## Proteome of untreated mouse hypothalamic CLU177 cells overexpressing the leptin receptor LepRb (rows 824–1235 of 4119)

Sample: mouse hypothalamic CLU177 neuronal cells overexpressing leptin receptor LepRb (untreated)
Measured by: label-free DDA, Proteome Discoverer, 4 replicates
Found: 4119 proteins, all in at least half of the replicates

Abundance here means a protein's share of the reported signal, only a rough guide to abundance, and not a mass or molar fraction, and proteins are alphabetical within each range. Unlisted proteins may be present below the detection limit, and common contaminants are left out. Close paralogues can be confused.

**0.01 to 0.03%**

| Gene name | Accession |
| --- | --- |
| Acaa1a | Q921H8 |
| Acadvl | P50544 |
| Actbl2 | Q8BFZ3 |
| Actn3 | O88990 |
| Actr1a | P61164 |
| Adh5 | P28474 |
| Adprs | Q8CG72 |
| Afdn | Q9QZQ1 |
| Agps | Q8C0I1 |
| Ahctf1 | Q8CJF7 |
| Aip | O08915 |
| Akap8 | Q9DBR0 |
| Alad | P10518 |
| Anp32e | P97822 |
| Ap2a2 | P17427 |
| Arhgap36 | B1AUC7 |
| Arl6ip5 | Q8R5J9 |
| Arpc3 | Q9JM76 |
| Arpc5 | Q9CPW4 |
| Asap2 | Q7SIG6 |
| Atp13a1 | Q9EPE9 |
| Atxn2l | Q7TQH0 |
| Bag3 | Q9JLV1 |
| Bclaf1 | Q8K019 |
| Bgn | P28653 |
| Bicd2 | Q921C5 |
| Birc6 | O88738 |
| Blmh | Q8R016 |
| Blvra | Q9CY64 |
| Bpnt2 | Q80V26 |
| Bsg | P18572 |
| C1qbp | O35658 |
| Capg | P24452 |
| Capza1 | P47753 |
| Casp3 | P70677 |
| Casp8 | O89110 |
| Cat | P24270 |
| Cav1 | P49817 |
| Cbx5 | Q61686 |
| Ccdc124 | Q9D8X2 |
| Ccdc47 | Q9D024 |
| Cd2ap | Q9JLQ0 |
| Cd9 | P40240 |
| Cdc5l | Q6A068 |
| Cdc73 | Q8JZM7 |
| Cdk11b | P24788 |
| Cdv3 | Q4VAA2 |
| Cebpz | P53569 |
| Cfdp1 | O88271 |
| Cfl2 | P45591 |
| Chchd3 | Q9CRB9 |
| Cherp | Q8CGZ0 |
| Chmp4b | Q9D8B3 |
| Chordc1 | Q9D1P4 |
| Cip2a | Q8BWY9 |
| Ckap2 | Q3V1H1 |
| Clip1 | Q922J3 |
| Cluh | Q5SW19 |
| Cnot1 | Q6ZQ08 |
| Col5a2 | Q3U962 |
| Colec12 | Q8K4Q8 |
| Comt | O88587 |
| Cope | O89079 |
| Cops3 | O88543 |
| Cops5 | O35864 |
| Coro1b | Q9WUM3 |
| Cox6c | Q9CPQ1 |
| Cox7a2 | P48771 |
| Cpne1 | Q8C166 |
| Cpne3 | Q8BT60 |
| Cpsf6 | Q6NVF9 |
| Crlf3 | Q9Z2L7 |
| Ctsd | P18242 |
| Cul1 | Q9WTX6 |
| Cul2 | Q9D4H8 |
| Cul3 | Q9JLV5 |
| Cul4b | A2A432 |
| Cux1 | P53564 |
| Cyc1 | Q9D0M3 |
| Dbt | P53395 |
| Dcps | Q9DAR7 |
| Ddx19a | Q61655 |
| Ddx27 | Q921N6 |
| Ddx42 | Q810A7 |
| Dhfr | P00375 |
| Diaph1 | O08808 |
| Dimt1 | Q9D0D4 |
| Dis3 | Q9CSH3 |
| Dkc1 | Q9ESX5 |
| Dlg1 | Q811D0 |
| Dlst | Q9D2G2 |
| Dnajb1 | Q9QYJ3 |
| Dnajc2 | P54103 |
| Dnajc7 | Q9QYI3 |
| Dnajc8 | Q6NZB0 |
| Dnm2 | P39054 |
| Dnpep | Q9Z2W0 |
| Drg1 | P32233 |
| Drg2 | Q9QXB9 |
| Dync1i2 | O88487 |
| Ecpas | Q6PDI5 |
| Edc4 | Q3UJB9 |
| Eif1 | P48024 |
| Eif3k | Q9DBZ5 |
| Eif6 | O55135 |
| Elob | P62869 |
| Emc1 | Q8C7X2 |
| Epb41l3 | Q9WV92 |
| Eppk1 | Q8R0W0 |
| Erc1 | Q99MI1 |
| Erh | P84089 |
| Etfb | Q9DCW4 |
| Exosc5 | Q9CRA8 |
| FAM120A | Q6A0A9 |
| Fam162a | Q9D6U8 |
| Fbln2 | P37889 |
| Fen1 | P39749 |
| Fkbp2 | P45878 |
| Flot2 | Q60634 |
| Frg1 | P97376 |
| Galk1 | Q9R0N0 |
| Gatd3 | Q9D172 |
| Gdi1 | P50396 |
| Gemin5 | Q8BX17 |
| Get3 | O54984 |
| Gfm1 | Q8K0D5 |
| Gfpt1 | P47856 |
| Gnai2 | P08752 |
| Gnas | P63094 |
| Gnb1 | P62874 |
| Gnb2 | P62880 |
| Gng12 | Q9DAS9 |
| Gnl3 | Q8CI11 |
| Gpc4 | P51655 |
| Gps1 | Q99LD4 |
| Gpx8 | Q9D7B7 |
| Gsr | P47791 |
| Gsta4 | P24472 |
| Gstm1 | P10649 |
| Gtpbp4 | Q99ME9 |
| H1-2 | P15864 |
| H2bc21 | Q64524 |
| H3-3a | P84244 |
| H3c1 | P68433 |
| Hars2 | Q99KK9 |
| Hat1 | Q8BY71 |
| Hcfc1 | Q61191 |
| Hdgfl2 | Q3UMU9 |
| Heatr3 | Q8BQM4 |
| Hk1 | P17710 |
| Hk2 | O08528 |
| Hmgn5 | Q9JL35 |
| Hmox1 | P14901 |
| Hmox2 | O70252 |
| Hnrnpdl | Q9Z130 |
| Hsd17b10 | O08756 |
| Hsd17b4 | P51660 |
| Hspa14 | Q99M31 |
| Hspa1b | P17879 |
| Hspe1 | Q64433 |
| Idh1 | O88844 |
| Idh3g | P70404 |
| Igf2bp1 | O88477 |
| Impa1 | O55023 |
| Impdh1 | P50096 |
| Ipo4 | Q8VI75 |
| Ipo9 | Q91YE6 |
| Itga5 | P11688 |
| Kank2 | Q8BX02 |
| Kif11 | Q6P9P6 |
| Kif4 | P33174 |
| Klc1 | O88447 |
| Kpna3 | O35344 |
| Kpna4 | O35343 |
| Ktn1 | Q61595 |
| Larp1 | Q6ZQ58 |
| Lasp1 | Q61792 |
| Lbr | Q3U9G9 |
| Letm1 | Q9Z2I0 |
| Lig1 | P37913 |
| Lman1 | Q9D0F3 |
| Lman2 | Q9DBH5 |
| Lmf2 | Q8C3X8 |
| Lox | P28301 |
| Lrrc47 | Q505F5 |
| Lsm4 | Q9QXA5 |
| Lta4h | P24527 |
| Luc7l | Q9CYI4 |
| Luc7l2 | Q7TNC4 |
| Luc7l3 | Q5SUF2 |
| Luzp1 | Q8R4U7 |
| Lxn | P70202 |
| Ly75 | Q60767 |
| Lyar | Q08288 |
| Macf1 | Q9QXZ0 |
| Magohb | Q9CQL1 |
| Man2a1 | P27046 |
| Manf | Q9CXI5 |
| Map1b | P14873 |
| Mapk3 | Q63844 |
| Me2 | Q99KE1 |
| Memo1 | Q91VH6 |
| Metap1 | Q8BP48 |
| Mfge8 | P21956 |
| Mif | P34884 |
| Mki67 | E9PVX6 |
| Mri1 | Q9CQT1 |
| Msh6 | P54276 |
| Mtch2 | Q791V5 |
| Mtrex | Q9CZU3 |
| Mvp | Q9EQK5 |
| Myg1 | Q9JK81 |
| Naa25 | Q8BWZ3 |
| Naa50 | Q6PGB6 |
| Nab2 | Q61127 |
| Nans | Q99J77 |
| Ncaph | Q8C156 |
| Ncbp1 | Q3UYV9 |
| Nckap1 | P28660 |
| Ndufa4 | Q62425 |
| Nelfb | Q8C4Y3 |
| Nip7 | Q9CXK8 |
| Nit2 | Q9JHW2 |
| Nomo1 | Q6GQT9 |
| Nop14 | Q8R3N1 |
| Nploc4 | P60670 |
| Npr3 | P70180 |
| Nrdc | Q8BHG1 |
| Nsf | P46460 |
| Nudt21 | Q9CQF3 |
| Nup107 | Q8BH74 |
| Nup133 | Q8R0G9 |
| Nup155 | Q99P88 |
| Nup214 | Q80U93 |
| Nup50 | Q9JIH2 |
| Nup98 | Q6PFD9 |
| Ogdh | Q60597 |
| Ogfr | Q99PG2 |
| Oxsr1 | Q6P9R2 |
| P10404 | P10404 |
| P4ha2 | Q60716 |
| Pabpn1 | Q8CCS6 |
| Pafah1b2 | Q61206 |
| Park7 | Q99LX0 |
| Parp1 | P11103 |
| Parva | Q9EPC1 |
| Pc | Q05920 |
| Pck2 | Q8BH04 |
| Pcolce | Q61398 |
| Pdcl3 | Q8BVF2 |
| Pdgfrb | P05622 |
| Pdlim7 | Q3TJD7 |
| Pds5b | Q4VA53 |
| Pgp | Q8CHP8 |
| Pitpna | P53810 |
| Pitpnb | P53811 |
| Plaa | P27612 |
| Plod2 | Q9R0B9 |
| Plrg1 | Q922V4 |
| Pmm2 | Q9Z2M7 |
| Pnn | O35691 |
| Poglut3 | G5E897 |
| Polr2a | P08775 |
| Ppp1ca | P62137 |
| Ppp1cb | P62141 |
| Ppp1r2 | Q9DCL8 |
| Prkaa1 | Q5EG47 |
| Prkar1a | Q9DBC7 |
| Prpf31 | Q8CCF0 |
| Prpf40a | Q9R1C7 |
| Prps1 | Q9D7G0 |
| Prrc2a | Q7TSC1 |
| Psmb5 | O55234 |
| Psmb6 | Q60692 |
| Psmd14 | O35593 |
| Psmd4 | O35226 |
| Psmd8 | Q9CX56 |
| Psme1 | P97371 |
| Psme3 | P61290 |
| Pspc1 | Q8R326 |
| Psph | Q99LS3 |
| Ptgs2 | Q05769 |
| Ptms | Q9D0J8 |
| Ptpa | P58389 |
| Pycr2 | Q922Q4 |
| Pycr3 | Q9DCC4 |
| Pygb | Q8CI94 |
| Rab10 | P61027 |
| Rab14 | Q91V41 |
| Rab1a | P62821 |
| Rab1b | Q9D1G1 |
| Rab5c | P35278 |
| Rab6a | P35279 |
| Rad23b | P54728 |
| Rad51 | Q08297 |
| Rai14 | Q9EP71 |
| Ranbp3 | Q9CT10 |
| Rbbp4 | Q60972 |
| Rbm10 | Q99KG3 |
| Rbm25 | B2RY56 |
| Rcc1 | Q8VE37 |
| Reep5 | Q60870 |
| Rfc2 | Q9WUK4 |
| Rfc5 | Q9D0F6 |
| Rhoa | Q9QUI0 |
| Rpa1 | Q8VEE4 |
| Rplp1 | P47955 |
| Rps27l | Q6ZWY3 |
| Rps28 | P62858 |
| Rrm2 | P11157 |
| Rtn3 | Q9ES97 |
| Safb | D3YXK2 |
| Sar1a | P36536 |
| Sart1 | Q9Z315 |
| Sart3 | Q9JLI8 |
| Sbds | P70122 |
| Scfd1 | Q8BRF7 |
| Scpep1 | Q920A5 |
| Scyl1 | Q9EQC5 |
| Sdhb | Q9CQA3 |
| Sec13 | Q9D1M0 |
| Sec22b | O08547 |
| Sec23a | Q01405 |
| Septin8 | Q8CHH9 |
| Sf1 | Q64213 |
| Sf3a3 | Q9D554 |
| Sgta | Q8BJU0 |
| Sh3kbp1 | Q8R550 |
| Skp1 | Q9WTX5 |
| Slc25a12 | Q8BH59 |
| Slk | O54988 |
| Smarca4 | Q3TKT4 |
| Smarcc1 | P97496 |
| Smarcc2 | Q6PDG5 |
| Smu1 | Q3UKJ7 |
| Snrnp40 | Q6PE01 |
| Snrpa | Q62189 |
| Snrpa1 | P57784 |
| Snrpb | P27048 |
| Snrpe | P62305 |
| Snw1 | Q9CSN1 |
| Snx1 | Q9WV80 |
| Snx2 | Q9CWK8 |
| Snx3 | O70492 |
| Snx5 | Q9D8U8 |
| Snx9 | Q91VH2 |
| Sorbs2 | Q3UTJ2 |
| Sparc | P07214 |
| Sri | Q6P069 |
| Srp54 | P14576 |
| Srpra | Q9DBG7 |
| Srrm1 | Q52KI8 |
| Srsf10 | Q9R0U0 |
| Srsf5 | O35326 |
| Srsf6 | Q3TWW8 |
| Ssr1 | Q9CY50 |
| Ssr4 | Q62186 |
| Stau1 | Q9Z108 |
| Stmn1 | P54227 |
| Stoml2 | Q99JB2 |
| Stt3a | P46978 |
| Sub1 | P11031 |
| Sucla2 | Q9Z2I9 |
| Sugt1 | Q9CX34 |
| Sun2 | Q8BJS4 |
| Supt5h | O55201 |
| Supt6h | Q62383 |
| Syap1 | Q9D5V6 |
| Tbc1d15 | Q9CXF4 |
| Tecr | Q9CY27 |
| Tes | P47226 |
| Tm9sf3 | Q9ET30 |
| Tmed10 | Q9D1D4 |
| Tmod2 | Q9JKK7 |
| Tmx3 | Q8BXZ1 |
| Tnks1bp1 | P58871 |
| Tomm34 | Q9CYG7 |
| Top2b | Q64511 |
| Tpd52l2 | Q9CYZ2 |
| Tpx2 | A2APB8 |
| Tsfm | Q9CZR8 |
| Tsn | Q62348 |
| Tuba1c | P68373 |
| Tubb3 | Q9ERD7 |
| Tubb4a | Q9D6F9 |
| Txn | P10639 |
| Txndc5 | Q91W90 |
| Txnl4a | P83877 |
| Uap1l1 | Q3TW96 |
| Uba6 | Q8C7R4 |
| Ubap2 | Q91VX2 |
| Ube2c | Q9D1C1 |
| Ube2d3 | P61079 |
| Ube2m | P61082 |
| Ube2z | Q3UE37 |
| Ublcp1 | Q8BGR9 |
| Uchl5 | Q9WUP7 |
| Usp15 | Q8R5H1 |
| Usp4 | P35123 |
| Usp7 | Q6A4J8 |
| Vasp | P70460 |
| Vbp1 | P61759 |
| Vps26a | P40336 |
| Vps29 | Q9QZ88 |
| Wars1 | P32921 |
| Washc5 | Q8C2E7 |
| Wdr43 | Q6ZQL4 |
| Xab2 | Q9DCD2 |
| Xpnpep1 | Q6P1B1 |
| Xpo5 | Q924C1 |
| Xrn2 | Q9DBR1 |
| Zc3h15 | Q3TIV5 |